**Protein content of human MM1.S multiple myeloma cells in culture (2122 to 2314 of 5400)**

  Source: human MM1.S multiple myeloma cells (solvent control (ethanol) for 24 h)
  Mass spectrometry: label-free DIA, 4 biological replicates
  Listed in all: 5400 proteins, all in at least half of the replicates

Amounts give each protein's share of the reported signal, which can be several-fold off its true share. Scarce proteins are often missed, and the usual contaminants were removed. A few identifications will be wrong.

symbol	protein	share (ppm)
NUP98	Nuclear pore complex protein Nup98-Nup96	40
C15orf40	UPF0235 protein C15orf40	40
GOLPH3L	Golgi phosphoprotein 3-like	40
SLAMF7	SLAM family member 7	40
ALG5	Dolichyl-phosphate beta-glucosyltransferase	40
INPP4A	Inositol polyphosphate-4-phosphatase type I A	40
GTF2B	Transcription initiation factor IIB	39
PLEK	Pleckstrin	39
KIF22	Kinesin-like protein KIF22	39
THUMPD3	tRNA (guanine(6)-N(2))-methyltransferase THUMP3	39
TBC1D15	TBC1 domain family member 15	39
DHRS7	Dehydrogenase/reductase SDR family member 7	39
MAPK13	Mitogen-activated protein kinase 13	39
SKIC2	Superkiller complex protein 2	39
PSMB9	Proteasome subunit beta type-9	39
SNRNP27	U4/U6.U5 small nuclear ribonucleoprotein 27 kDa protein	39
GAPDHS	Glyceraldehyde-3-phosphate dehydrogenase, testis-specific	39
FRG1	Protein FRG1	39
BMS1	Ribosome biogenesis protein BMS1 homolog	39
PRRC2C	Protein PRRC2C	39
BCL10	B-cell lymphoma/leukemia 10	39
SSNA1	Microtubule nucleation factor SSNA1	39
INPP5D	Phosphatidylinositol 3,4,5-trisphosphate 5-phosphatase 1	39
MPST	3-mercaptopyruvate sulfurtransferase	39
MYH14	Myosin-14	39
SNRPC	U1 small nuclear ribonucleoprotein C	39
MAGED2	Melanoma-associated antigen D2	39
HIBCH	3-hydroxyisobutyryl-CoA hydrolase, mitochondrial	39
WDR45	WD repeat domain phosphoinositide-interacting protein 4	39
MYO5A	Unconventional myosin-Va	39
PAK1	Serine/threonine-protein kinase PAK 1	39
UBE2S	Ubiquitin-conjugating enzyme E2 S	39
CIAO2A	Cytosolic iron-sulfur assembly component 2A	39
PSME3IP1	PSME3-interacting protein	39
KDM1A	Lysine-specific histone demethylase 1A	39
VPS36	Vacuolar protein-sorting-associated protein 36	39
RBM5	RNA-binding protein 5	39
DSP	Desmoplakin	39
KDM2A	Lysine-specific demethylase 2A	39
TRMT1	tRNA (guanine(26)-N(2))-dimethyltransferase	39
ACYP1	Acylphosphatase-1	39
SYF2	Pre-mRNA-splicing factor SYF2	39
FAM98A	Protein FAM98A	39
MSRA	Mitochondrial peptide methionine sulfoxide reductase	39
AGFG1	Arf-GAP domain and FG repeat-containing protein 1	39
RAB3GAP2	Rab3 GTPase-activating protein non-catalytic subunit	39
DDX24	ATP-dependent RNA helicase DDX24	39
MIA3	Transport and Golgi organization protein 1 homolog	38
ENOPH1	Enolase-phosphatase E1	38
PHAX	Phosphorylated adapter RNA export protein	38
KPNA4	Importin subunit alpha-3	38
SH3GL1	Endophilin-A2	38
DIMT1	Dimethyladenosine transferase	38
UBE2T	Ubiquitin-conjugating enzyme E2 T	38
PPP1R18	Phostensin	38
TFB2M	Dimethyladenosine transferase 2, mitochondrial	38
SUCLA2	Succinate--CoA ligase [ADP-forming] subunit beta, mitochondrial	38
EFR3A	Protein EFR3 homolog A	38
TRIP10	Cdc42-interacting protein 4	38
WASHC2A/WASHC2C	WASH complex subunit 2A	38
EIF3M	Eukaryotic translation initiation factor 3 subunit M	38
SORD	Sorbitol dehydrogenase	38
SNF8	Vacuolar-sorting protein SNF8	38
THOC1	THO complex subunit 1	38
CNP	2',3'-cyclic-nucleotide 3'-phosphodiesterase	38
SF3B6	Splicing factor 3B subunit 6	38
HSF1	Heat shock factor protein 1	38
RPRD1A	Regulation of nuclear pre-mRNA domain-containing protein 1A	38
DMAP1	DNA methyltransferase 1-associated protein 1	38
UBE2A	Ubiquitin-conjugating enzyme E2 A	38
BCCIP	BRCA2 and CDKN1A-interacting protein	38
TAP2	Antigen peptide transporter 2	38
ACACA	Acetyl-CoA carboxylase 1	38
CDK2	Cyclin-dependent kinase 2	38
ANKFY1	Rabankyrin-5	37
MRPL20	Large ribosomal subunit protein bL20m	37
FKBP8	Peptidyl-prolyl cis-trans isomerase FKBP8	37
NUP155	Nuclear pore complex protein Nup155	37
MRPL37	Large ribosomal subunit protein mL37	37
PSMB10	Proteasome subunit beta type-10	37
AQR	RNA helicase aquarius	37
AHCYL1/AHCYL2	S-adenosylhomocysteine hydrolase-like protein 1	37
CAPN7	Calpain-7	37
EXOC4	Exocyst complex component 4	37
PPP3CB	Serine/threonine-protein phosphatase 2B catalytic subunit beta isoform	37
MTOR	Serine/threonine-protein kinase mTOR	37
BAZ2A	Bromodomain adjacent to zinc finger domain protein 2A	37
GLA	Alpha-galactosidase A	37
ABHD16A	Phosphatidylserine lipase ABHD16A	37
SLC27A4	Long-chain fatty acid transport protein 4	37
SF3A2	Splicing factor 3A subunit 2	37
SEC63	Translocation protein SEC63 homolog	37
PTCD3	Small ribosomal subunit protein mS39	37
KIFC1	Kinesin-like protein KIFC1	37
GSDMD	Gasdermin-D	37
MCCC1	Methylcrotonoyl-CoA carboxylase subunit alpha, mitochondrial	37
DYSF	Dysferlin	37
CWC22	Pre-mRNA-splicing factor CWC22 homolog	37
SPAG9	C-Jun-amino-terminal kinase-interacting protein 4	37
KIF11	Kinesin-like protein KIF11	37
GBF1	Golgi-specific brefeldin A-resistance guanine nucleotide exchange factor 1	37
PDLIM3	PDZ and LIM domain protein 3	37
LARP4B	La-related protein 4B	37
SPIN1	Spindlin-1	37
MDC1	Mediator of DNA damage checkpoint protein 1	37
RDH14	Retinol dehydrogenase 14	37
CPSF1	Cleavage and polyadenylation specificity factor subunit 1	37
DNTTIP2	Deoxynucleotidyltransferase terminal-interacting protein 2	37
SLC25A4	ADP/ATP translocase 1	37
ARFGAP3	ADP-ribosylation factor GTPase-activating protein 3	36
KDSR	3-ketodihydrosphingosine reductase	36
RCSD1	CapZ-interacting protein	36
IQGAP2	Ras GTPase-activating-like protein IQGAP2	36
PRKAA1	5'-AMP-activated protein kinase catalytic subunit alpha-1	36
ATG2A	Autophagy-related protein 2 homolog A	36
MEPCE	7SK snRNA methylphosphate capping enzyme	36
TACC1	Transforming acidic coiled-coil-containing protein 1	36
PTPN2	Tyrosine-protein phosphatase non-receptor type 2	36
EIF2D	Eukaryotic translation initiation factor 2D	36
CDCA5	Sororin	36
LLPH	Protein LLP homolog	36
NDUFV1	NADH dehydrogenase [ubiquinone] flavoprotein 1, mitochondrial	36
ARMC1	Armadillo repeat-containing protein 1	36
CMSS1	Protein CMSS1	36
BABAM1	BRISC and BRCA1-A complex member 1	36
JSRP1	Junctional sarcoplasmic reticulum protein 1	36
TAF7	Transcription initiation factor TFIID subunit 7	36
ALDH6A1	Methylmalonate-semialdehyde/malonate-semialdehyde dehydrogenase [acylating], mitochondrial	36
CLPB	Mitochondrial disaggregase	36
POLR2D	DNA-directed RNA polymerase II subunit RPB4	36
CCDC9	Coiled-coil domain-containing protein 9	36
BCAT2	Branched-chain-amino-acid aminotransferase, mitochondrial	36
UTP4	U3 small nucleolar RNA-associated protein 4 homolog	36
CGGBP1	CGG triplet repeat-binding protein 1	36
RABEP2	Rab GTPase-binding effector protein 2	36
CSTF2T	Cleavage stimulation factor subunit 2 tau variant	36
R3HDM1	R3H domain-containing protein 1	36
GCFC2	Intron Large complex component GCFC2	36
RPS6KA3	Ribosomal protein S6 kinase alpha-3	36
XRN1	5'-3' exoribonuclease 1	36
KHDRBS3	KH domain-containing, RNA-binding, signal transduction-associated protein 3	36
DDAH2	Putative hydrolase DDAH2	36
UBQLN2	Ubiquilin-2	36
ITGB1	Integrin beta-1	36
CTNNA1	Catenin alpha-1	36
RBM38	RNA-binding protein 38	36
ADO	2-aminoethanethiol dioxygenase	36
EEA1	Early endosome antigen 1	36
GABPA	GA-binding protein alpha chain	36
LYRM7	Complex III assembly factor LYRM7	36
ST6GAL1	Beta-galactoside alpha-2,6-sialyltransferase 1	36
GRAMD1C	Protein Aster-C	36
CC2D1A	Coiled-coil and C2 domain-containing protein 1A	35
CDCA8	Borealin	35
ZYX	Zyxin	35
PRKRA	Interferon-inducible double-stranded RNA-dependent protein kinase activator A	35
PURA	Transcriptional activator protein Pur-alpha	35
TMEM63A	Mechanosensitive cation channel TMEM63A	35
SLTM	SAFB-like transcription modulator	35
POLR2C	DNA-directed RNA polymerase II subunit RPB3	35
NUDT8	Mitochondrial coenzyme A diphosphatase NUDT8	35
CHMP5	Charged multivesicular body protein 5	35
LCP2	Lymphocyte cytosolic protein 2	35
RETREG2	Reticulophagy regulator 2	35
SEH1L	Nucleoporin SEH1	35
LARP7	La-related protein 7	35
EIF2B4	Translation initiation factor eIF2B subunit delta	35
CHORDC1	Cysteine and histidine-rich domain-containing protein 1	35
UBR4	E3 ubiquitin-protein ligase UBR4	35
ZBP1	Z-DNA-binding protein 1	35
COPS6	COP9 signalosome complex subunit 6	35
DCTN5	Dynactin subunit 5	35
TMA7	Translation machinery-associated protein 7	35
STAT1	Signal transducer and activator of transcription 1-alpha/beta	35
DDX51	ATP-dependent RNA helicase DDX51	35
PALS2	Protein PALS2	35
CTSS	Cathepsin S	35
INPPL1	Phosphatidylinositol 3,4,5-trisphosphate 5-phosphatase 2	35
PCLAF	PCNA-associated factor	35
NUDT2	Bis(5'-nucleosyl)-tetraphosphatase [asymmetrical]	35
UBA5	Ubiquitin-like modifier-activating enzyme 5	35
MRPS2	Small ribosomal subunit protein uS2m	35
UBE3A	Ubiquitin-protein ligase E3A	35
KGD4	Alpha-ketoglutarate dehydrogenase component 4	35
GNG5	Guanine nucleotide-binding protein G(I)/G(S)/G(O) subunit gamma-5	35
PWP2	Periodic tryptophan protein 2 homolog	35
PLEKHA2	Pleckstrin homology domain-containing family A member 2	35
NOL6	Nucleolar protein 6	34
CARMIL1	F-actin-uncapping protein LRRC16A	34
TIA1	Cytotoxic granule associated RNA binding protein TIA1	34
ABHD12	Lysophosphatidylserine lipase ABHD12	34
EDEM3	ER degradation-enhancing alpha-mannosidase-like protein 3	34
MTREX	Exosome RNA helicase MTR4	34